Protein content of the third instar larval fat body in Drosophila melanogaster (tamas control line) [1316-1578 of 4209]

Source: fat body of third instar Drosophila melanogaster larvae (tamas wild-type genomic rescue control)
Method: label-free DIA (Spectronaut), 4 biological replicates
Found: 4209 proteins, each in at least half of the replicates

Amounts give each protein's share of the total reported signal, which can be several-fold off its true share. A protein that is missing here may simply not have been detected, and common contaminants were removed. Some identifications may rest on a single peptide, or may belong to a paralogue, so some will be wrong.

| Symbol | Name | Amount (ppm) |
| --- | --- | --- |
| Gyg | Glycogenin, isoform D | 56 |
| Sec23 | Protein transport protein SEC23 | 56 |
| Lpin | Phosphatidate phosphatase | 55 |
| His1 | Histone H1 | 55 |
| mRpL28 | Large ribosomal subunit protein bL28m | 55 |
| fat-spondin | F-spondin | 55 |
| CSN3 | COP9 signalosome complex subunit 3 | 55 |
| Ilk | Integrin linked kinase, isoform A | 55 |
| Dys | Dystrophin, isoforms A/C/F/G/H | 55 |
| Cyp6a23 | Probable cytochrome P450 6a23 | 55 |
| nst | Phosphoacetylglucosamine mutase | 55 |
| lig | Protein lingerer | 55 |
| Dmel\CG15343 | Pyridoxal 5'-phosphate synthase | 54 |
| Dmel\CG1635 | LD44914p | 54 |
| Alg-2 | Apoptosis-linked gene-2 | 54 |
| Dmel\CG8460 | Chitinase domain-containing protein 1 | 54 |
| CG4456 | Rhodanese domain-containing protein CG4456 | 54 |
| Nedd8 | Ubiquitin-like protein NEDD8 | 54 |
| Sil1 | Nucleotide exchange factor Sil1 | 54 |
| Vps37B | LD45836p | 54 |
| eIF1A | Eukaryotic translation initiation factor 4C | 54 |
| Vps29 | Vacuolar protein sorting-associated protein 29 | 54 |
| ND-ASHI | NADH dehydrogenase [ubiquinone] 1 beta subcomplex subunit 8, mitochondrial | 54 |
| lark | RNA-binding protein lark | 53 |
| CK02422a | Uncharacterized protein, isoform C | 53 |
| Kap-alpha1 | Importin subunit alpha | 53 |
| Mms19 | MMS19 nucleotide excision repair protein | 53 |
| Hexo2 | Beta-N-acetylhexosaminidase | 53 |
| CG31063 | Uridine diphosphate glucose pyrophosphatase NUDT14 | 53 |
| TrpRS | Tryptophanyl-tRNA synthetase | 53 |
| Dmel\CG7656 | Uncharacterized protein, isoform A | 53 |
| ras | Inosine-5'-monophosphate dehydrogenase | 53 |
| Scox | AT19154p | 53 |
| AIMP2 | Probable aminoacyl tRNA synthase complex-interacting multifunctional protein 2 | 53 |
| Sec16 | Secretory 16, isoform E | 52 |
| Daao1 | RE49860p | 52 |
| mEFG1 | Elongation factor G, mitochondrial | 52 |
| SF2 | Splicing factor, arginine/serine-rich 1 | 52 |
| Cyp6a17 | Probable cytochrome P450 6a17 | 52 |
| BcDNA:RH42907 | MIP21654p | 52 |
| Dmel\CG17109 | N-acyl-aliphatic-L-amino acid amidohydrolase | 52 |
| mgr | Prefoldin subunit 3 | 52 |
| Mcm5 | DNA replication licensing factor Mcm5 | 52 |
| gzl | E3 ubiquitin-protein ligase Godzilla | 52 |
| CG5171-RC | Trehalose 6-phosphate phosphatase | 52 |
| GstE10 | Glutathione S transferase E10, isoform A | 52 |
| Tep4 | Thioester-containing protein 4, isoform B | 52 |
| 141315_at | GEO09367p1 | 52 |
| mRpL38 | Mitochondrial ribosomal protein L38 | 52 |
| Dmel\CG17224 | FI09636p | 52 |
| sni | LD36273p | 51 |
| PH4alphaEFB | Procollagen-proline 4-dioxygenase | 51 |
| Lon | Lon protease homolog, mitochondrial | 51 |
| SP1173 | FI19426p1 | 51 |
| Irc | GH11385p | 51 |
| Dpm3 | Dolichol-phosphate mannosyltransferase subunit 3 | 51 |
| Cyp4p1 | Cytochrome P450 4p1 | 51 |
| Fim | FI19014p1 | 51 |
| Gbp2 | GH14572p | 51 |
| CG17065 | N-acetylglucosamine-6-phosphate deacetylase | 51 |
| Dmel\CG17110 | N-acyl-aliphatic-L-amino acid amidohydrolase | 51 |
| Tl | Protein toll | 51 |
| cher | Filamin-A | 51 |
| Qsox1 | Sulfhydryl oxidase | 51 |
| Dmel\CG6834 | FI23918p1 | 51 |
| CT22515 | RE24635p | 51 |
| Art1 | Arginine methyltransferase 1 | 51 |
| dctr9 | Uncharacterized protein | 51 |
| Rbfox1 | RNA-binding Fox protein 1, isoform J | 51 |
| c12.2 | C12.2, isoform A | 51 |
| 38C.55 | Lysosomal Pro-X carboxypeptidase | 50 |
| TBC1D5 | GH10459p | 50 |
| ttm50 | Mitochondrial import inner membrane translocase subunit TIM50-C | 50 |
| Tom70 | FI03495p | 50 |
| RpL36A | IP17351p | 50 |
| Alg2 | Alpha-1,3/1,6-mannosyltransferase ALG2 | 50 |
| CG8775 | glutamyl aminopeptidase | 50 |
| lqfR | GH02671p | 50 |
| Dmel\CG3040 | GM01152p | 50 |
| Tim17b | Translocase of the inner mitochondrial membrane 17b, isoform A | 50 |
| SelT | Thioredoxin reductase-like selenoprotein T homolog CG3887 | 50 |
| Dmel\CG3702 | LP05054p | 50 |
| LD30049 | LD30049p | 50 |
| Dmel\CG9444 | Uncharacterized protein, isoform A | 50 |
| Rfk | Putative riboflavin kinase | 50 |
| Cyp6a21 | Probable cytochrome P450 6a21 | 50 |
| CG32500 | NFU1 iron-sulfur cluster scaffold homolog, mitochondrial | 50 |
| Dmel\CG6356 | FI05810p | 50 |
| Dmel\CG10565 | DnaJ homolog subfamily C member 2 | 49 |
| galectin | Galectin | 49 |
| Dmel\CG10973 | LD28549p | 49 |
| CG9588 | 26S proteasome non-ATPase regulatory subunit 9 | 49 |
| frj | Membrane-bound acylglycerophosphatidylinositol O-acyltransferase frj | 49 |
| Sod3 | Extracellular superoxide dismutase [Cu-Zn] | 49 |
| Vps2 | RH72336p | 49 |
| DNaseII | Deoxyribonuclease II | 49 |
| CG1307 | Probable peptidyl-tRNA hydrolase 2 | 48 |
| Dmel\CG4594 | Enoyl-CoA delta isomerase 1, mitochondrial | 48 |
| Rpi | Ribose-5-phosphate isomerase | 48 |
| Bacc | Bacchus | 48 |
| AP-2sigma | AP complex subunit sigma | 48 |
| Dmel\CG15553 | Proton-coupled folate transporter | 48 |
| Dmel\CG7130 | GEO11142p1 | 48 |
| Dmel\CG11790 | Uncharacterized protein, isoform C | 48 |
| mdy | O-acyltransferase | 48 |
| BVRA | Trans-1,2-dihydrobenzene-1,2-diol dehydrogenase | 48 |
| eIF2Bepsilon | eIF-2B GDP-GTP exchange factor subunit epsilon | 48 |
| mahe | RNA helicase | 48 |
| Stoml2 | IP15825p | 48 |
| KFase | Kynurenine formamidase | 48 |
| Yod1 | Ubiquitin thioesterase Otu1 | 48 |
| Dmel\CG32069 | Immediate early response 3-interacting protein 1 | 48 |
| Ykt6 | LD34211p | 48 |
| His2Av | Histone H2A.v | 48 |
| Dmel\CG15012 | GEO04055p1 | 48 |
| Piezo | Piezo-type mechanosensitive ion channel component | 47 |
| ND-B14.5B | NADH dehydrogenase [ubiquinone] 1 subunit C2 | 47 |
| VhaM9.7-c | V-type proton ATPase subunit | 47 |
| Nepl10 | Neprilysin-like 10 | 47 |
| mRpL40 | Mitochondrial ribosomal protein L40 | 47 |
| MAP1A | Methionine aminopeptidase | 47 |
| CT19169 | GH09241p | 47 |
| Dmel\CG31098 | CHK domain-containing protein | 47 |
| Fit1 | Unc-112-related protein | 47 |
| sw | Cytoplasmic dynein 1 intermediate chain | 47 |
| TpnC47D | Troponin C, isoform 2 | 47 |
| CG8810 | GEO02273p1 | 47 |
| l(2)37Bb | FAD-dependent oxidoreductase domain-containing protein 1 homolog | 47 |
| kst | Karst, isoform E | 47 |
| ValRS-m | Valyl-tRNA synthetase | 46 |
| Snx3 | Sorting nexin-3 | 46 |
| Nep2 | Neprilysin-2 | 46 |
| Gmer | Probable GDP-L-fucose synthase | 46 |
| IM33 | Immune induced molecule 33, isoform A | 46 |
| nop5 | Nucleolar protein 58 | 46 |
| CG15197 | LP13185p | 46 |
| AIMP3 | AaRS-interacting multifunctional protein 3 | 46 |
| eIF4G2 | Eukaryotic translation initiation factor 4G2, isoform A | 46 |
| Pdk | [Pyruvate dehydrogenase (acetyl-transferring)] kinase, mitochondrial | 46 |
| Tom40 | Mitochondrial import receptor subunit TOM40 homolog 1 | 46 |
| Agpat4 | 1-Acylglycerol-3-phosphate O-acyltransferase 4, isoform A | 46 |
| Ance | Angiotensin-converting enzyme | 46 |
| Cpr64Ad | Cuticular protein 64Ad | 45 |
| me31B | ATP-dependent RNA helicase me31b | 45 |
| Dmel\CG5323 | GEO08987p1 | 45 |
| Flo1 | Flotillin-1 | 45 |
| Prosalpha4 | Proteasome subunit alpha type-7-1 | 45 |
| jar | Myosin heavy chain 95F | 45 |
| Galphaq | G protein alpha q subunit | 45 |
| Dmel\CG31370 | IP10876p | 45 |
| Dmel\CG13321 | RE03883p | 45 |
| Gos28 | Golgi SNAP receptor complex member 1 | 45 |
| Dmel\CG1902 | SD04017p | 45 |
| Pgant7 | N-acetylgalactosaminyltransferase 7 | 45 |
| Khk | RE49431p | 45 |
| Ccs | Superoxide dismutase | 45 |
| Msp300 | Muscle-specific protein 300 kDa | 45 |
| Zasp52 | PDZ and LIM domain protein Zasp | 45 |
| Synj | Phosphoinositide 5-phosphatase | 44 |
| mRpS23 | Mitochondrial ribosomal protein S23 | 44 |
| Grasp65 | Grasp65 | 44 |
| Drp1 | Dynamin-1-like protein | 44 |
| D1 | Chromosomal protein D1 | 44 |
| Obp44a | Odorant-binding protein 44a, isoform A | 44 |
| ND-B18 | NADH dehydrogenase [ubiquinone] 1 beta subcomplex subunit 7 | 44 |
| Bet3 | Trafficking protein particle complex subunit | 44 |
| alpha-Est1 | Alpha-Esterase-1 | 44 |
| Dmel\CG34284 | HDC14388 | 44 |
| Egm | Complex I assembly factor Egm, mitochondrial | 44 |
| alien | COP9 signalosome complex subunit 2 | 44 |
| Fam114A | FI01459p | 44 |
| CG5412 | Esterase CG5412 | 44 |
| pod1 | Coronin | 44 |
| CAHbeta | Carbonic anhydrase | 43 |
| anon2A5 | RE28913p | 43 |
| Polr2I | DNA-directed RNA polymerase II subunit RPB9 | 43 |
| eIF2Bdelta | Eukaryotic translation initiation factor 2B subunit delta, isoform B | 43 |
| AgmNAT | Agmatine N-acetyltransferase | 43 |
| Muc55B | Mucin 55B, isoform A | 43 |
| Ntan1 | N-terminal amidohydrolase 1, isoform C | 43 |
| shi | Dynamin GTPase | 43 |
| TSG101 | Tumor suppressor protein 101 | 43 |
| rump | FI21236p1 | 43 |
| Dmel\CG32638 | FI19011p1 | 43 |
| xmas | Protein xmas | 43 |
| Dmel\CG7460 | Uncharacterized protein, isoform B | 43 |
| Men-b | Malic enzyme | 42 |
| anon-WO0172774.24 | UBX domain-containing protein 4 | 42 |
| CSN7 | COP9 signalosome complex subunit 7 | 42 |
| CSN4 | COP9 signalosome complex subunit 4 | 42 |
| mRpS30 | GH05406p | 42 |
| RagC-D | GH16429p | 42 |
| Sh3beta | Sh3beta, isoform E | 42 |
| Dmel\CG1943 | Microtubule-associated protein Jupiter | 42 |
| Dme_CG7627 | FI20146p1 | 42 |
| CG12375 | Beta-lactamase-like protein 2 homolog | 42 |
| Tsp42Ef | Tetraspanin | 42 |
| tzn | Tenzing norgay, isoform B | 42 |
| Dmel\CG3704 | GPN-loop GTPase | 42 |
| VhaAC45 | V-type proton ATPase subunit S1 | 42 |
| LamC | Lamin-C | 42 |
| PI31 | Proteasome inhibitor PI31 subunit | 42 |
| Nubp1 | Cytosolic Fe-S cluster assembly factor Nubp1 homolog | 42 |
| DnaJ-1 | DnaJ protein homolog 1 | 42 |
| Dlic | Dynein light intermediate chain | 42 |
| Ras64B | Ras-like protein 2 | 42 |
| Ras85D | Ras-like protein 1 | 42 |
| lic | Licorne | 42 |
| Pex3 | Peroxisomal assembly protein PEX3 | 42 |
| rb | AP-3 complex subunit beta | 42 |
| c11.1 | C11.1, isoform A | 42 |
| Ank | Ankyrin, isoform B | 41 |
| EMC4 | ER membrane protein complex subunit 4 | 41 |
| Uck | Uridine-cytidine kinase | 41 |
| Dmel\CG11858 | Peptidyl-prolyl cis-trans isomerase | 41 |
| Dmel\CG7453 | Uncharacterized protein | 41 |
| Rab9 | small monomeric GTPase | 41 |
| Opa1 | Dynamin-like 120 kDa protein, form S1 | 41 |
| CG6724 | Ribosome biogenesis protein WDR12 homolog | 41 |
| Dmel\CG9344 | U6 snRNA-associated Sm-like protein LSm6 | 41 |
| rept | RuvB-like helicase 2 | 41 |
| Srp19 | Signal recognition particle 19 kDa protein | 41 |
| Dmel\CG8323 | RE38146p | 41 |
| Galphao | G protein alpha o subunit | 41 |
| Arp2 | Actin-related protein 2 | 41 |
| anon-WO0118547.367 | 3-oxoacyl-[acyl-carrier-protein] synthase | 41 |
| Dmel\CG14721 | Thiamine diphosphokinase | 41 |
| Fs(2)Ket | Importin subunit beta | 41 |
| Ccp84Ae | Ccp84Ae | 41 |
| CG4928 | UNC93-like protein | 41 |
| CG4646 | UPF0587 protein CG4646 | 41 |
| CG10162 | Tr-type G domain-containing protein | 41 |
| PDCD-5 | GEO07442p1 | 40 |
| CG117799 | Mitochondrial import inner membrane translocase subunit TIM44 | 40 |
| cin | Molybdenum cofactor synthesis protein cinnamon | 40 |
| ksh | Protein kish | 40 |
| MsrA | Peptide methionine sulfoxide reductase | 40 |
| Dmel\CG6891 | Coactosin-like protein | 40 |
| Dmel\CG3061 | RH07106p | 40 |
| Idh3g | Isocitrate dehydrogenase (NAD(+)) 3 non-catalytic subunit gamma, isoform C | 40 |
| Not1 | Not1, isoform H | 40 |
| Zpr1 | Zinc finger protein ZPR1 | 40 |
| Cyp4d14 | Probable cytochrome P450 4d14 | 40 |
| CT41336 | Uncharacterized protein, isoform B | 40 |
| dare | NADPH:adrenodoxin oxidoreductase, mitochondrial | 40 |
| Dmel\CG10513 | GH13495p | 40 |
| Vps28 | Vacuolar protein sorting-associated protein 28 homolog | 40 |
| tral | Trailer hitch, isoform G | 40 |
| NTPase | NTPase, isoform F | 40 |
| anon-WO0242455.53 | Uncharacterized protein, isoform D | 40 |
| BEST:LD29996 | GH21273p | 39 |
| Dmel\CG1607 | GH11014p | 39 |
| Dmel\CG9643 | Protein-lysine N-methyltransferase CG9643 | 39 |
| Dmel\CG10514 | LP23833p | 39 |
| FeCh | Ferrochelatase, mitochondrial | 39 |
| Dm_3R:88623 | FI16806p1 | 39 |
| CalpA | Calpain-A | 39 |
| Dmel\CG14963 | LP21536p | 39 |
| Dmel\CG12560 | IP09231p | 39 |
| Ent2 | Equilibrative nucleoside transporter 2, isoform A | 39 |
| ABCB7 | ATP binding cassette subfamily B member 7, isoform B | 39 |
| loj | LD30746p | 39 |
| CG17014 | LD01461p | 38 |